Protein composition of lipid droplets purified from human SUM159 breast cancer cells (rows 1–310 of 621)

Lipid droplets are organelles with a neutral lipid core, mainly triglycerides and sterol esters, wrapped in a phospholipid monolayer that carries a specific set of proteins. Here droplets were isolated by fractionation from the SUM159 breast cancer cell line, and their proteins were ranked by estimated molar abundance.

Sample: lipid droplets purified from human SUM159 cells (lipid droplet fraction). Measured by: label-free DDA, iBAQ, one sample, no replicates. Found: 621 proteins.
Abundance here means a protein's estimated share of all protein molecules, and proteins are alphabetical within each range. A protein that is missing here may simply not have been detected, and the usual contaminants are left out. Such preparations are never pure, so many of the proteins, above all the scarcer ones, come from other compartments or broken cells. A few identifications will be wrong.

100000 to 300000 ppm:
Perilipin-3 (PLIN3) [O60664] — known location: lipid droplet and endosome membrane

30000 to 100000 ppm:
Histone H2A type 2-C (H2AC20/H2AC18) [Q16777] — known location: nucleus and chromosome
Histone H3.2 (H3C15) [Q71DI3] — known location: nucleus and chromosome
Histone H4 (H4C1) [P62805] — known location: nucleus and chromosome
Sterol-4-alpha-carboxylate 3-dehydrogenase, decarboxylating (NSDHL) [Q15738] — known location: endoplasmic reticulum and lipid droplet
Ras-related protein Rab-7a (RAB7A) [P51149] — known location: cytoplasmic vesicle and phagosome membrane

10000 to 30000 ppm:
Fatty acid CoA ligase Acsl3 (ACSL3) [O95573] — known location: mitochondrion and peroxisome
Lipid droplet-regulating VLDL assembly factor AUP1 (AUP1) [Q9Y679] — known location: endoplasmic reticulum and lipid droplet
NADH-cytochrome b5 reductase 3 (CYB5R3) [P00387] — known location: endoplasmic reticulum and mitochondrion
Histone H2B type 1-H (H2BC9/H2BC18) [Q93079] — known location: nucleus and chromosome
Lysophosphatidylcholine acyltransferase 1 (LPCAT1) [Q8NF37] — known location: endoplasmic reticulum and Golgi
Patatin-like phospholipase domain-containing protein 2 (PNPLA2) [Q96AD5] — known location: lipid droplet and cell membrane
Ras-related protein Rab-10 (RAB10) [P61026] — known location: cytoplasmic vesicle membrane and Golgi
Ras-related protein Rab-11B (RAB11B) [Q15907] — known location: recycling endosome membrane and cytoplasmic vesicle
Ras-related protein Rab-18 (RAB18) [Q9NP72] — known location: endoplasmic reticulum and Golgi
Ras-related protein Rab-1A (RAB1A) [P62820] — known location: Golgi and endoplasmic reticulum
Tumor protein D54 (TPD52L2) [O43399]
Tubulin alpha-1B chain (TUBA1B) [P68363] — known location: cytoplasm and cytoskeleton
Tubulin beta-4B chain (TUBB4B) [P68371] — known location: cytoplasm and cytoskeleton
Ubiquitin-conjugating enzyme E2 G2 (UBE2G2) [P60604] — known location: endoplasmic reticulum and lipid droplet

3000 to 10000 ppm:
1-acylglycerol-3-phosphate O-acyltransferase ABHD5 (ABHD5) [Q8WTS1] — known location: cytoplasm and lipid droplet
B-cell receptor-associated protein 31 (BCAP31) [P51572] — known location: endoplasmic reticulum
Calcineurin B homologous protein 1 (CHP1) [Q99653] — known location: nucleus and cytoplasm
Dehydrogenase/reductase SDR family member 1 (DHRS1) [Q96LJ7] — known location: endoplasmic reticulum
Histone H1.2 (H1-2) [P16403] — known location: nucleus and chromosome
Estradiol 17-beta-dehydrogenase 11 (HSD17B11) [Q8NBQ5] — known location: endoplasmic reticulum and lipid droplet
Endoplasmic reticulum chaperone BiP (HSPA5) [P11021] — known location: endoplasmic reticulum and melanosome
Heat shock cognate 71 kDa protein (HSPA8) [P11142] — known location: cytoplasm and melanosome
Inositol 1,4,5-triphosphate receptor associated 2 (IRAG2) [Q12912] — known location: cytoplasm and endoplasmic reticulum
Keratin, type I cytoskeletal 18 (KRT18) [P05783] — known location: nucleus and cytoplasm
Lanosterol synthase (LSS) [P48449] — known location: endoplasmic reticulum
Membrane-associated tyrosine- and threonine-specific cdc2-inhibitory kinase (PKMYT1) [Q99640] — known location: endoplasmic reticulum and Golgi
Perilipin-4 (PLIN4) [Q96Q06] — known location: cell membrane and cytoplasm
Peptidyl-prolyl cis-trans isomerase B (PPIB) [P23284] — known location: virion and endoplasmic reticulum
Ras-related protein Rab-14 (RAB14) [P61106] — known location: recycling endosome and early endosome membrane
Ras-related protein Rab-1B (RAB1B/RAB1C) [Q9H0U4] — known location: cytoplasm and membrane
Ras-related protein Rab-2A (RAB2A) [P61019] — known location: endoplasmic reticulum and melanosome
Ras-related protein Rab-5C (RAB5C) [P51148] — known location: cell membrane and early endosome membrane
Ras-related protein Rab-6A (RAB6A) [P20340] — known location: Golgi and cytoplasmic vesicle
Ras-related protein Rab-8A (RAB8A) [P61006] — known location: cell membrane and Golgi
Large ribosomal subunit protein eL18 (RPL18) [Q07020] — known location: cytoplasm and cytosol
Large ribosomal subunit protein uL14 (RPL23) [P62829] — known location: cytoplasm
Ubiquitin-ribosomal protein eS31 fusion protein (RPS27A) [P62979] — known location: cytoplasm and nucleus
Saccharopine dehydrogenase-like oxidoreductase (SCCPDH) [Q8NBX0]
ADP/ATP translocase 3 (SLC25A6) [P12236] — known location: mitochondrion and membrane
Thiol S-methyltransferase TMT1A (TMT1A) [Q9H8H3] — known location: lipid droplet and endoplasmic reticulum
Tumor protein D52 (TPD52) [P55327]
Tubulin beta-3 chain (TUBB3) [Q13509] — known location: cytoplasm and cytoskeleton
Vimentin (VIM) [P08670] — known location: cytoplasm and cytoskeleton

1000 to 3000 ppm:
Long-chain-fatty-acid--CoA ligase 4 (ACSL4) [O60488] — known location: mitochondrion and peroxisome
Dolichyl-phosphate beta-glucosyltransferase (ALG5) [Q9Y673] — known location: endoplasmic reticulum
UPF0729 protein C18orf32 (C18orf32) [Q8TCD1] — known location: endoplasmic reticulum and lipid droplet
Calreticulin (CALR) [P27797] — known location: endoplasmic reticulum and cytoplasm
Calnexin (CANX) [P27824] — known location: endoplasmic reticulum and mitochondrion
G2/mitotic-specific cyclin-B1 (CCNB1) [P14635] — known location: cytoplasm and nucleus
Cyclin-dependent kinase 1 (CDK1) [P06493] — known location: nucleus and cytoplasm
Exportin-2 (CSE1L) [P55060] — known location: cytoplasm and nucleus
Deubiquitinase DESI2 (DESI2) [Q9BSY9] — known location: cytoplasm
Dehydrodolichyl diphosphate synthase complex subunit DHDDS (DHDDS) [Q86SQ9] — known location: endoplasmic reticulum
ELMO domain-containing protein 2 (ELMOD2) [Q8IZ81]
Endoplasmic reticulum resident protein 29 (ERP29) [P30040] — known location: endoplasmic reticulum and melanosome
FAS-associated factor 2 (FAF2) [Q96CS3] — known location: cytoplasm and lipid droplet
Hypoxia-inducible lipid droplet-associated protein (HILPDA) [Q9Y5L2] — known location: lipid droplet and secreted
Endoplasmin (HSP90B1) [P14625] — known location: endoplasmic reticulum and sarcoplasmic reticulum lumen
Interferon alpha-inducible protein 27, mitochondrial (IFI27) [P40305] — known location: mitochondrion and nucleus
Keratin, type II cytoskeletal 7 (KRT7) [P08729] — known location: cytoplasm
Keratin, type II cytoskeletal 8 (KRT8) [P05787] — known location: cytoplasm and nucleus
Lipid droplet-associated hydrolase (LDAH) [Q9H6V9] — known location: lipid droplet and endoplasmic reticulum
Leucine-rich repeat-containing protein 59 (LRRC59) [Q96AG4] — known location: microsome membrane and endoplasmic reticulum
Microsomal glutathione S-transferase 1 (MGST1) [P10620] — known location: endoplasmic reticulum and mitochondrion
Dehydrodolichyl diphosphate synthase complex subunit NUS1 (NUS1) [Q96E22] — known location: endoplasmic reticulum
Dynamin-like GTPase OPA1, mitochondrial (OPA1) [O60313] — known location: mitochondrion
Protein disulfide-isomerase A3 (PDIA3) [P30101] — known location: endoplasmic reticulum and melanosome
Protein disulfide-isomerase A6 (PDIA6) [Q15084] — known location: endoplasmic reticulum and cell membrane
Membrane-associated progesterone receptor component 1 (PGRMC1) [O00264] — known location: microsome membrane and smooth endoplasmic reticulum membrane
Prohibitin 1 (PHB1) [P35232] — known location: mitochondrion and nucleus
Proline-rich protein 11 (PRR11) [Q96HE9] — known location: cytoplasm and nucleus
Proteasome activator complex subunit 2 (PSME2) [Q9UL46]
Ras-related protein Rab-27A (RAB27A) [P51159] — known location: membrane and melanosome
Ras-related protein Rab-27B (RAB27B) [O00194] — known location: membrane and late endosome
Ras-related protein Rab-32 (RAB32) [Q13637] — known location: mitochondrion and cytoplasmic vesicle
Ras-related protein Rab-3D (RAB3D) [O95716] — known location: cell membrane
Ras-related protein Rab-9A (RAB9A) [P51151] — known location: cell membrane and endoplasmic reticulum
E3 ubiquitin-protein ligase RNF123 (RNF123) [Q5XPI4] — known location: cytoplasm
Large ribosomal subunit protein uL1 (RPL10A) [P62906] — known location: cytoplasm
Large ribosomal subunit protein uL5 (RPL11) [P62913] — known location: nucleus and nucleolus
Large ribosomal subunit protein uL11 (RPL12) [P30050] — known location: cytoplasm
Large ribosomal subunit protein eL13 (RPL13) [P26373] — known location: cytoplasm
Large ribosomal subunit protein uL13 (RPL13A) [P40429] — known location: cytoplasm
Large ribosomal subunit protein eL14 (RPL14) [P50914] — known location: cytoplasm
Large ribosomal subunit protein eL28 (RPL28) [P46779] — known location: cytoplasm
Large ribosomal subunit protein eL29 (RPL29) [P47914] — known location: cytoplasm
Large ribosomal subunit protein eL33 (RPL35A) [P18077] — known location: cytoplasm
Large ribosomal subunit protein uL4 (RPL4) [P36578] — known location: cytoplasm
Large ribosomal subunit protein uL30 (RPL7) [P18124] — known location: cytoplasm
Large ribosomal subunit protein uL2 (RPL8) [P62917] — known location: cytoplasm
Large ribosomal subunit protein uL10 (RPLP0/RPLP0P6) [P05388] — known location: nucleus and cytoplasm
Small ribosomal subunit protein eS26 (RPS26/RPS26P11) [P62854] — known location: cytoplasm and cytosol
Small ribosomal subunit protein eS27 (RPS27) [P42677] — known location: cytoplasm and nucleus
Vesicle-trafficking protein SEC22b (SEC22B) [O75396] — known location: endoplasmic reticulum and Golgi
Serpin H1 (SERPINH1) [P50454] — known location: endoplasmic reticulum
Spermatogenesis-associated protein 7 (SPATA7) [Q9P0W8] — known location: cytoplasm and cytoskeleton
Thiol S-methyltransferase TMT1B (TMT1B) [Q6UX53] — known location: endoplasmic reticulum and lipid droplet
Tubulin beta chain (TUBB) [P07437] — known location: cytoplasm and cytoskeleton
UBX domain-containing protein 4 (UBXN4) [Q92575] — known location: endoplasmic reticulum and nucleus
Cytochrome b-c1 complex subunit 8 (UQCRQ) [O14949] — known location: mitochondrion
Vesicle-associated membrane protein-associated protein A (VAPA) [Q9P0L0] — known location: endoplasmic reticulum and cell membrane

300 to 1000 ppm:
Aladin (AAAS) [Q9NRG9] — known location: nucleus and nuclear pore complex
Long-chain-fatty-acid--CoA ligase 1 (ACSL1) [P33121] — known location: mitochondrion and peroxisome
Alpha-1,3/1,6-mannosyltransferase ALG2 (ALG2) [Q9H553] — known location: endoplasmic reticulum
Adipocyte plasma membrane-associated protein (APMAP) [Q9HDC9] — known location: membrane
ADP-ribosylation factor GTPase-activating protein 1 (ARFGAP1) [Q8N6T3] — known location: cytoplasm and Golgi
PRA1 family protein 3 (ARL6IP5) [O75915] — known location: endoplasmic reticulum and cell membrane
Sarcoplasmic/endoplasmic reticulum calcium ATPase 2 (ATP2A2) [P16615] — known location: endoplasmic reticulum and sarcoplasmic reticulum membrane
ATP synthase F(0) complex subunit j, mitochondrial (ATP5MJ) [P56378] — known location: mitochondrion
BAG family molecular chaperone regulator 2 (BAG2) [O95816]
Vesicle transport protein SEC20 (BNIP1) [Q12981] — known location: endoplasmic reticulum and mitochondrion
Basigin (BSG) [P35613] — known location: melanosome and cell membrane
Caveolin-1 (CAV1) [Q03135] — known location: Golgi and cell membrane
CDGSH iron-sulfur domain-containing protein 2 (CISD2) [Q8N5K1] — known location: endoplasmic reticulum and mitochondrion
Procollagen galactosyltransferase 1 (COLGALT1) [Q8NBJ5] — known location: endoplasmic reticulum
Polyprenol dehydrogenase (DHRSX) [Q8N5I4] — known location: lipid droplet and secreted
ER membrane protein complex subunit 4 (EMC4) [Q5J8M3] — known location: endoplasmic reticulum
Emerin (EMD) [P50402] — known location: nucleus
Erlin-2 (ERLIN2) [O94905] — known location: endoplasmic reticulum
Protein FAM177A1 (FAM177A1) [Q8N128]
Fatty acyl-CoA reductase 1 (FAR1) [Q8WVX9] — known location: peroxisome
Glycerol-3-phosphate acyltransferase 3 (GPAT3) [Q53EU6] — known location: endoplasmic reticulum
HLA class I histocompatibility antigen, A alpha chain (HLA-A) [P04439] — known location: cell membrane and endoplasmic reticulum
Heme oxygenase 1 (HMOX1) [P09601] — known location: endoplasmic reticulum
Very-long-chain 3-oxoacyl-CoA reductase (HSD17B12) [Q53GQ0] — known location: endoplasmic reticulum
3-keto-steroid reductase/17-beta-hydroxysteroid dehydrogenase 7 (HSD17B7) [P56937] — known location: endoplasmic reticulum
Heat shock 70 kDa protein 6 (HSPA6/HSPA7) [P17066]
Protein HTATIP2 (HTATIP2) [Q9BUP3] — known location: cytoplasm
Junction plakoglobin (JUP) [P14923] — known location: cell junction and adherens junction
Lipid droplet assembly factor 1 (LDAF1) [I3NI23]
Lamin-B1 (LMNB1) [P20700] — known location: nucleus
Lysophosphatidylcholine acyltransferase 2 (LPCAT2) [Q7L5N7] — known location: endoplasmic reticulum and Golgi
Lysophospholipid acyltransferase LPCAT4 (LPCAT4) [Q643R3] — known location: endoplasmic reticulum
Protein-L-histidine N-pros-methyltransferase (METTL9) [Q9H1A3] — known location: endoplasmic reticulum and mitochondrion
Max-like protein X (MLX) [Q9UH92] — known location: cytoplasm and nucleus
MOB kinase activator 3A (MOB3A) [Q96BX8]
Cytochrome c oxidase subunit 2 (MT-CO2) [P00403] — known location: mitochondrion
Protein LYRIC (MTDH) [Q86UE4] — known location: endoplasmic reticulum and nucleus
Methenyltetrahydrofolate synthase domain-containing protein (MTHFSD) [Q2M296]
Myeloid-derived growth factor (MYDGF) [Q969H8] — known location: secreted and endoplasmic reticulum
Nucleolar protein 56 (NOP56) [O00567] — known location: nucleus and nucleolus
Choline-phosphate cytidylyltransferase A (PCYT1A) [P49585] — known location: cytoplasm and cytosol
Protein disulfide-isomerase A4 (PDIA4) [P13667] — known location: endoplasmic reticulum and melanosome
NADPH--cytochrome P450 reductase (POR) [P16435] — known location: endoplasmic reticulum
Peroxiredoxin-4 (PRDX4) [Q13162] — known location: cytoplasm and endoplasmic reticulum
Glucosidase 2 subunit beta (PRKCSH) [P14314] — known location: endoplasmic reticulum
DNA-dependent protein kinase catalytic subunit (PRKDC) [P78527] — known location: nucleus and nucleolus
26S proteasome non-ATPase regulatory subunit 3 (PSMD3) [O43242]
Ras-related protein Rab-21 (RAB21) [Q9UL25] — known location: endoplasmic reticulum and Golgi
Ras-related protein Rab-31 (RAB31) [Q13636] — known location: Golgi and early endosome
Ras-related protein Rab-34 (RAB34) [Q9BZG1] — known location: cytoplasm and Golgi
Ras-related protein Rab-35 (RAB35) [Q15286] — known location: cell membrane and membrane
Ras-related protein Rab-4A (RAB4A) [P20338] — known location: membrane and cytoplasm
Ras-related protein Rab-5A (RAB5A) [P20339] — known location: cell membrane and early endosome membrane
Ras-related protein Rab-8B (RAB8B) [Q92930] — known location: cell membrane and cytoplasmic vesicle
RNA-binding protein 3 (RBM3) [P98179] — known location: nucleus and cytoplasm
Reticulocalbin-1 (RCN1) [Q15293] — known location: endoplasmic reticulum
Retinol dehydrogenase 10 (RDH10) [Q8IZV5] — known location: microsome membrane and endoplasmic reticulum
Retinol dehydrogenase 11 (RDH11) [Q8TC12] — known location: endoplasmic reticulum
Retinol dehydrogenase 14 (RDH14) [Q9HBH5]
Receptor expression-enhancing protein 5 (REEP5) [Q00765] — known location: endoplasmic reticulum and sarcoplasmic reticulum membrane
Rho-related GTP-binding protein RhoG (RHOG) [P84095] — known location: cell membrane
Dolichyl-diphosphooligosaccharide--protein glycosyltransferase subunit 2 (RPN2) [P04844] — known location: endoplasmic reticulum
Reticulon-4 (RTN4) [Q9NQC3] — known location: endoplasmic reticulum and cell membrane
Protein transport protein Sec61 subunit alpha isoform 1 (SEC61A1/SEC61A2) [P61619] — known location: endoplasmic reticulum
NAD-dependent protein deacetylase sirtuin-2 (SIRT2) [Q8IXJ6] — known location: nucleus and cytoplasm
Signal peptidase complex subunit 2 (SPCS2) [Q15005] — known location: endoplasmic reticulum
Squalene monooxygenase (SQLE) [Q14534] — known location: microsome membrane and endoplasmic reticulum
Signal recognition particle receptor subunit beta (SRPRB) [Q9Y5M8] — known location: endoplasmic reticulum
Translocon-associated protein subunit delta (SSR4) [P51571] — known location: endoplasmic reticulum
Transferrin receptor protein 1 (TFRC) [P02786] — known location: cell membrane and melanosome
Transmembrane emp24 domain-containing protein 10 (TMED10) [P49755] — known location: endoplasmic reticulum and Golgi
Transmembrane emp24 domain-containing protein 9 (TMED9) [Q9BVK6] — known location: endoplasmic reticulum and Golgi
Voltage-gated monoatomic cation channel TMEM109 (TMEM109) [Q9BVC6] — known location: nucleus and endoplasmic reticulum
Transmembrane protein 33 (TMEM33) [P57088] — known location: endoplasmic reticulum and melanosome
Thioredoxin-related transmembrane protein 1 (TMX1) [Q9H3N1] — known location: endoplasmic reticulum and mitochondrion
Transportin-1 (TNPO1) [Q92973] — known location: cytoplasm and nucleus
Mitochondrial import receptor subunit TOM22 homolog (TOMM22) [Q9NS69] — known location: mitochondrion
Tumor protein p63-regulated gene 1-like protein (TPRG1L) [Q5T0D9] — known location: cytoplasmic vesicle and secretory vesicle
TNF receptor-associated factor 1 (TRAF1) [Q13077]
Thioredoxin domain-containing protein 5 (TXNDC5) [Q8NBS9] — known location: endoplasmic reticulum
Vesicle-associated membrane protein-associated protein B/C (VAPB) [O95292] — known location: endoplasmic reticulum
Centromere/kinetochore protein zw10 homolog (ZW10) [O43264] — known location: cytoplasm and endoplasmic reticulum

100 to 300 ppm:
Aldehyde dehydrogenase family 3 member A2 (ALDH3A2) [P51648] — known location: microsome membrane and endoplasmic reticulum
Apolipoprotein E (APOE) [P02649] — known location: secreted and extracellular space
MICOS complex subunit MIC26 (APOO) [Q9BUR5] — known location: mitochondrion and secreted
Atlastin-3 (ATL3) [Q6DD88] — known location: endoplasmic reticulum
Sodium/potassium-transporting ATPase subunit beta-3 (ATP1B3) [P54709] — known location: apical cell membrane and basolateral cell membrane
Apoptosis regulator BAX (BAX) [Q07812] — known location: mitochondrion and cytoplasm
Uncharacterized bromodomain-containing protein 10 (BRD10) [Q5HYC2] — known location: nucleus
PAT complex subunit CCDC47 (CCDC47) [Q96A33] — known location: endoplasmic reticulum and rough endoplasmic reticulum membrane
G2/mitotic-specific cyclin-B2 (CCNB2) [O95067]
CD99 antigen (CD99) [P14209] — known location: membrane
Ceramide synthase 2 (CERS2) [Q96G23] — known location: endoplasmic reticulum
Clathrin interactor 1 (CLINT1) [Q14677] — known location: cytoplasm and perinuclear region
Protein canopy homolog 2 (CNPY2) [Q9Y2B0] — known location: endoplasmic reticulum
COP9 signalosome complex subunit 3 (COPS3) [Q9UNS2] — known location: cytoplasm and nucleus
Cytochrome b5 (CYB5A) [P00167] — known location: endoplasmic reticulum and microsome membrane
DDRGK domain-containing protein 1 (DDRGK1) [Q96HY6] — known location: endoplasmic reticulum
Delta(24)-sterol reductase (DHCR24) [Q15392] — known location: endoplasmic reticulum and Golgi
7-dehydrocholesterol reductase (DHCR7) [Q9UBM7] — known location: endoplasmic reticulum
Dolichol-phosphate mannosyltransferase subunit 1 (DPM1) [O60762] — known location: endoplasmic reticulum
Dolichol-phosphate mannosyltransferase subunit 3 (DPM3) [Q9P2X0] — known location: endoplasmic reticulum
Desmoplakin (DSP) [P15924] — known location: cell junction and desmosome
Cytoplasmic dynein 1 intermediate chain 2 (DYNC1I2) [Q13409] — known location: cytoplasm and cytoskeleton
Very long chain fatty acid elongase 5 (ELOVL5/KLHL33) [Q9NYP7] — known location: endoplasmic reticulum and cell projection
Endoplasmic reticulum membrane protein complex subunit 7 (EMC7) [Q9NPA0] — known location: endoplasmic reticulum
Endoplasmic reticulum-Golgi intermediate compartment protein 1 (ERGIC1) [Q969X5] — known location: endoplasmic reticulum and Golgi
Erlin-1 (ERLIN1) [O75477] — known location: endoplasmic reticulum
ERO1-like protein alpha (ERO1A) [Q96HE7] — known location: endoplasmic reticulum and Golgi
Fanconi anemia group I protein (FANCI) [Q9NVI1] — known location: nucleus and cytoplasm
Peptidyl-prolyl cis-trans isomerase FKBP10 (FKBP10) [Q96AY3] — known location: endoplasmic reticulum
Glycerol-3-phosphate acyltransferase 4 (GPAT4) [Q86UL3] — known location: endoplasmic reticulum
GrpE protein homolog 1, mitochondrial (GRPEL1) [Q9HAV7] — known location: mitochondrion
Histone H1.3 (H1-3) [P16402] — known location: nucleus and chromosome
Hydroxymethylglutaryl-CoA lyase, mitochondrial (HMGCL) [P35914] — known location: mitochondrion and peroxisome
Heme oxygenase 2 (HMOX2) [P30519] — known location: microsome membrane and endoplasmic reticulum
Inactive hydroxysteroid dehydrogenase-like protein 1 (HSDL1) [Q3SXM5] — known location: mitochondrion
Inhibitor of nuclear factor kappa-B kinase-interacting protein (IKBIP) [Q70UQ0] — known location: endoplasmic reticulum
U3 small nucleolar ribonucleoprotein protein IMP3 (IMP3) [Q9NV31] — known location: nucleus and nucleolus
Importin-9 (IPO9) [Q96P70] — known location: cytoplasm and nucleus
Kinectin (KTN1) [Q86UP2] — known location: endoplasmic reticulum
Protein ERGIC-53 (LMAN1) [P49257] — known location: endoplasmic reticulum and Golgi
Lamin-B2 (LMNB2) [Q03252] — known location: nucleus
Lysozyme C (LYZ) [P61626] — known location: secreted
m-AAA protease-interacting protein 1, mitochondrial (MAIP1) [Q8WWC4] — known location: mitochondrion
Dual specificity mitogen-activated protein kinase kinase 2 (MAP2K2) [P36507] — known location: cytoplasm and membrane
Acyl-coenzyme A thioesterase MBLAC2 (MBLAC2) [Q68D91] — known location: endoplasmic reticulum and cell membrane
Induced myeloid leukemia cell differentiation protein Mcl-1 (MCL1) [Q07820] — known location: membrane and cytoplasm
LRP chaperone MESD (MESD) [Q14696] — known location: endoplasmic reticulum
Mitochondrial pyruvate carrier 1 (MPC1) [Q9Y5U8] — known location: mitochondrion
Mannose-P-dolichol utilization defect 1 protein (MPDU1) [O75352] — known location: membrane
Large ribosomal subunit protein mL38 (MRPL38) [Q96DV4] — known location: mitochondrion
Glutamine-dependent NAD(+) synthetase (NADSYN1) [Q6IA69]
Condensin complex subunit 1 (NCAPD2) [Q15021] — known location: nucleus and cytoplasm
Protein NCBP2AS2 (NCBP2AS2) [Q69YL0]
BOS complex subunit NCLN (NCLN) [Q969V3] — known location: endoplasmic reticulum
Cytochrome c oxidase subunit NDUFA4 (NDUFA4) [O00483] — known location: mitochondrion
Neudesin (NENF) [Q9UMX5] — known location: secreted and extracellular space
Neuroepithelial cell-transforming gene 1 protein (NET1) [Q7Z628] — known location: cytoplasm and nucleus
Nucleolar complex protein 2 homolog (NOC2L) [Q9Y3T9] — known location: nucleus and nucleoplasm
Prolyl 3-hydroxylase 1 (P3H1) [Q32P28] — known location: endoplasmic reticulum and secreted
Proline-, glutamic acid- and leucine-rich protein 1 (PELP1) [Q8IZL8] — known location: nucleus and nucleolus
Membrane-associated progesterone receptor component 2 (PGRMC2) [O15173] — known location: membrane and nucleus
Phosphatidylserine decarboxylase proenzyme, mitochondrial (PISD) [Q9UG56] — known location: mitochondrion and cytoplasm
Phosphatidylinositol transfer protein beta isoform (PITPNB) [P48739] — known location: Golgi and endoplasmic reticulum
Cytosolic phospholipase A2 (PLA2G4A) [P47712] — known location: cytoplasm and Golgi
Procollagen-lysine,2-oxoglutarate 5-dioxygenase 1 (PLOD1) [Q02809] — known location: rough endoplasmic reticulum membrane
DNA polymerase epsilon subunit 4 (POLE4) [Q9NR33] — known location: nucleus
DNA-directed RNA polymerases I and III subunit RPAC1 (POLR1C) [O15160] — known location: nucleus and nucleolus
Protein phosphatase 1B (PPM1B) [O75688] — known location: cytoplasm and cytosol
Protein phosphatase 1 regulatory subunit 15B (PPP1R15B) [Q5SWA1]
PRA1 family protein 2 (PRAF2) [O60831] — known location: endosome membrane
Tyrosine-protein phosphatase non-receptor type 1 (PTPN1) [P18031] — known location: endoplasmic reticulum
Peptidyl-tRNA hydrolase 2, mitochondrial (PTRH2) [Q9Y3E5] — known location: mitochondrion
Poliovirus receptor (PVR) [P15151] — known location: cell membrane and secreted
Ras-related protein Rab-23 (RAB23) [Q9ULC3] — known location: cell membrane and cytoplasm
Ras-related protein Rab-7L1 (RAB29) [O14966] — known location: cell membrane and cytoplasm
Ras-related protein Rab-33B (RAB33B) [Q9H082] — known location: Golgi and preautophagosomal structure membrane
Ras-related protein Rab-43 (RAB43) [Q86YS6] — known location: cytoplasmic vesicle and phagosome
Ras-related protein Rab-5B (RAB5B) [P61020] — known location: cell membrane and early endosome membrane
Reticulocalbin-2 (RCN2) [Q14257] — known location: endoplasmic reticulum
Ribose-5-phosphate isomerase (RPIA) [P49247]
Small ribosomal subunit protein eS4, Y isoform 1 (RPS4Y1) [P22090]
Reticulon-1 (RTN1) [Q16799] — known location: endoplasmic reticulum and Golgi
Protein S100-A8 (S100A8) [P05109] — known location: secreted and cytoplasm
Protein S100-A9 (S100A9) [P06702] — known location: secreted and cytoplasm
Secretory carrier-associated membrane protein 3 (SCAMP3) [O14828] — known location: membrane
Sec1 family domain-containing protein 1 (SCFD1) [Q8WVM8] — known location: cytoplasm and endoplasmic reticulum
Neutral amino acid transporter B(0) (SLC1A5) [Q15758] — known location: cell membrane and melanosome
ADP/ATP translocase 1 (SLC25A4) [P12235] — known location: mitochondrion and membrane
Spartin (SPART) [Q8N0X7] — known location: cytoplasm and midbody
Serine palmitoyltransferase 1 (SPTLC1) [O15269] — known location: endoplasmic reticulum
Signal recognition particle subunit SRP72 (SRP72) [O76094] — known location: cytoplasm and endoplasmic reticulum
Translocon-associated protein subunit alpha (SSR1) [P43307] — known location: endoplasmic reticulum
Signal transducing adapter molecule 1 (STAM) [Q92783] — known location: cytoplasm and early endosome membrane
Dolichyl-diphosphooligosaccharide--protein glycosyltransferase subunit STT3A (STT3A) [P46977] — known location: endoplasmic reticulum
Syntaxin-18 (STX18) [Q9P2W9] — known location: endoplasmic reticulum and Golgi
SUN domain-containing protein 1 (SUN1) [O94901] — known location: nucleus
Transforming acidic coiled-coil-containing protein 1 (TACC1) [O75410] — known location: cytoplasm and nucleus
Tapasin (TAPBP) [O15533] — known location: endoplasmic reticulum
Telomere length regulation protein TEL2 homolog (TELO2) [Q9Y4R8] — known location: cytoplasm and membrane
Tuftelin-interacting protein 11 (TFIP11) [Q9UBB9] — known location: cytoplasm and nucleus
Transforming growth factor-beta-induced protein ig-h3 (TGFBI) [Q15582] — known location: secreted and extracellular space
Protein kish-A (TMEM167A) [Q8TBQ9] — known location: Golgi
Protein disulfide-isomerase TMX3 (TMX3) [Q96JJ7] — known location: endoplasmic reticulum
TNFAIP3-interacting protein 1 (TNIP1) [Q15025] — known location: cytoplasm and nucleus
Tropomyosin 1 (TPM1) [H7BYY1]
TELO2-interacting protein 1 homolog (TTI1) [O43156] — known location: cytoplasm
Tubulin alpha-4A chain (TUBA4A) [P68366] — known location: cytoplasm and cytoskeleton
Vesicle-associated membrane protein 3 (VAMP3) [Q15836] — known location: early endosome membrane and recycling endosome membrane
Intermembrane lipid transfer protein VPS13C (VPS13C) [Q709C8] — known location: mitochondrion and lipid droplet
WASH complex subunit 4 (WASHC4) [Q2M389] — known location: early endosome
Synaptobrevin homolog YKT6 (YKT6) [O15498] — known location: cytoplasm and cytosol
Zinc finger protein 384 (ZNF384/ZNF362) [Q8TF68] — known location: nucleus

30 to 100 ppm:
Golgi resident protein GCP60 (ACBD3) [Q9H3P7] — known location: Golgi and mitochondrion
Probable glutathione peroxidase 8 (GPX8) [Q8TED1] — known location: membrane
Protein jagunal homolog 1 (JAGN1) [Q8N5M9] — known location: endoplasmic reticulum
Cation-dependent mannose-6-phosphate receptor (M6PR) [P20645] — known location: lysosome
Small ribosomal subunit protein bS16m (MRPS16) [Q9Y3D3] — known location: mitochondrion
Peroxisomal membrane protein PEX14 (PEX14) [O75381] — known location: peroxisome
Ribosome-binding protein 1 (RRBP1) [Q9P2E9] — known location: endoplasmic reticulum
NAD(+) hydrolase SARM1 (SARM1) [Q6SZW1] — known location: cytoplasm and cell projection
Protein THEM6 (THEM6) [Q8WUY1] — known location: secreted

Perilipin-3 leads the list, followed by well-known droplet proteins: the lipid enzymes ACSL3, LPCAT1, NSDHL, HSD17B11 and ATGL (PNPLA2) with its coactivator ABHD5, the ERAD-linked AUP1 and UBE2G2, and many Rab GTPases, notably RAB18. Core histones are also abundant; histones have been reported on lipid droplets, but they may also be nuclear carryover. ER chaperones and tubulin point to some co-purifying membrane and cytoskeleton, as is usual for buoyant droplet preparations.